Title: MDH1 (Malate dehydrogenase, cytoplasmic), Sus scrofa

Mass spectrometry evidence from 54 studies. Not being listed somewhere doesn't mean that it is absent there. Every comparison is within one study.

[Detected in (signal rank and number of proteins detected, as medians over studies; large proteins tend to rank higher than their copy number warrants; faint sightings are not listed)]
- caudate nucleus  rank 20 of 5100 (1 study)
- cerebral cortex  rank 20 of 4600 (1 study)
- heart left ventricle  rank 28 of 2400 (2 studies, 19 to 36)
- longissimus dorsi muscle  rank 50 of 5100 (1 study)
- left ventricle  rank 50 of 5000 (1 study)
- pancreatic ductal organoids  rank 73 of 8300 (1 study)
- right atrium  rank 60 of 5200 (1 study)
- left atrium  rank 61 of 5200 (1 study)
- right ventricle  rank 62 of 5000 (1 study)
- retina  rank 22 of 610 (3 studies, 15 to 31)
- heart  rank 40 of 1700 (3 studies, 28 to 68)
- fermented sausage (Sus scrofa with Lactococcus lactis)  rank 43 of 1900 (1 study)
- pancreas  rank 120 of 6500 (2 studies, 62 to 190)
- adenohypophysis  rank 83 of 2600 (1 study)
- skeletal muscle  rank 77 of 1800 (4 studies, 39 to 120)
- heart  rank 68 of 1400 (1 study)
- endometrium  rank 140 of 5100 (1 study)
- skeletal muscle (thigh)  rank 81 of 1700 (1 study)
- ileum  rank 120 of 3300 (1 study)
- skeletal muscle (upper arm)  rank 84 of 1600 (1 study)
- lung  rank 140 of 4200 (2 studies, 110 to 170)
- kidney  rank 130 of 3300 (1 study)
- monocyte-derived macrophages  rank 30 of 170 (1 study)
- monocyte-derived macrophages (Sus scrofa with Suid alphaherpesvirus 1)  rank 33 of 200 (1 study)
- IPEC-J2 cells (Sus scrofa with Salmonella enterica)  rank 110 of 2100 (1 study)
- liver  rank 150 of 3700 (2 studies, 19 to 270)
- vocal fold  rank 98 of 1600 (1 study)
- lung  rank 170 of 4600 (1 study)
- peripheral blood mononuclear cells  rank 140 of 2800 (1 study)
- stomach pylorus  rank 160 of 3000 (1 study)
- breast  rank 140 of 2200 (1 study)
- IPEC-J2 cells  rank 140 of 2000 (1 study)
- monocyte-derived macrophages (Sus scrofa with African swine fever virus)  rank 51 of 270 (1 study)
- triceps brachii muscle  rank 98 of 950 (1 study)
- distal colon  rank 180 of 3200 (1 study)
- biceps femoris muscle  rank 100 of 910 (1 study)
- jejunum  rank 210 of 3500 (1 study)
- artery  rank 180 of 2100 (1 study)
- lung lower lobe  rank 220 of 3200 (1 study)
- stomach fundus  rank 200 of 2400 (1 study)
- jejunum  rank 160 of 1300 (1 study)
- lung upper lobe  rank 240 of 2900 (1 study)
- airway leukocytes  rank 220 of 2400 (1 study)
- jejunum (Sus scrofa domesticus with Porcine epidemic diarrhea virus)  rank 160 of 1300 (1 study)
- proximal colon  rank 280 of 3500 (1 study)
- duodenum  rank 280 of 3500 (1 study)
- cecum  rank 300 of 3500 (1 study)
- liver  rank 200 of 1500 (1 study)
- anterior pituitary cells  rank 460 of 6400 (1 study)
- muscle satellite cells  rank 310 of 2700 (1 study)
- cerebrospinal fluid  rank 170 of 740 (1 study)
- skeletal muscle  rank 190 of 780 (1 study)
- sperm  rank 290 of 1500 (2 studies, 260 to 320)
- maxillary alveolar bone  rank 160 of 430 (1 study)
- sperm  rank 370 of 1700 (1 study)
- mandibular alveolar bone  rank 180 of 400 (1 study)
- articular cartilage  rank 210 of 520 (1 study)
- blood plasma  rank 310 of 1000 (1 study)
- small intestine submucosa  rank 440 of 1300 (1 study)
- granulosa cells  rank 740 of 3700 (2 studies, 600 to 880)
- glomerulus  rank 860 of 1400 (1 study)

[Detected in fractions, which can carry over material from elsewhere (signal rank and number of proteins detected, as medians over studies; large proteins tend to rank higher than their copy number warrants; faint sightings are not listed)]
- kidney, cytosol  rank 12 of 1600 (1 study)
- gastric parietal cells, stimulation-associated vesicles  rank 79 of 2400 (1 study)
- gastric parietal cells, tubulovesicles  rank 83 of 2400 (1 study)
- liver, cytosol  rank 100 of 1300 (1 study)
- artery, decellularized extracellular matrix  rank 170 of 2400 (1 study)
- liver, microsomes  rank 160 of 1800 (1 study)
- seminal plasma, extracellular vesicles  rank 150 of 1500 (4 studies, 130 to 210)
- wastewater, soluble fraction (Homo sapiens with Sus scrofa with Gallus gallus with Bos taurus with Rattus norvegicus with Mus musculus)  rank 130 of 620 (1 study)

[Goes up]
- abdominal sepsis with early APRV vs sham laparotomy — blood plasma of female Yorkshire pigs depleted of abundant proteins, 36 h into the experiment — 2.6× (n=4)
- 6 months vs 0 months old, large-body Lijiang pigs — longissimus dorsi muscle of large-body Lijiang pigs — 2× (n=3)
- 6 months vs 0 months old, small-body Lijiang pigs — longissimus dorsi muscle of small-body Lijiang pigs — 1.8× (n=3)

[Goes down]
- 360 days vs 60 days of age — backfat of Ningxiang barrow pigs — 1.3× (n=3)
- DMD exon 52 deletion vs wild type, younger than 1 week — skeletal muscle of domestic pigs — 2.7× (n=4)
- DMD exon 52 deletion vs wild type, 4 months old — skeletal muscle of domestic pigs — 1.5× (n=4)
- Duchenne muscular dystrophy model (DMD exon 52 deletion) vs wild type — skeletal muscle (tibialis cranialis) of 3.5-month-old pigs — 2.3× (n=3)
- decellularized vs native tissue — decellularized extracellular matrix from pig vocal fold vs native vocal fold tissue of pig — 6.2× (n=6)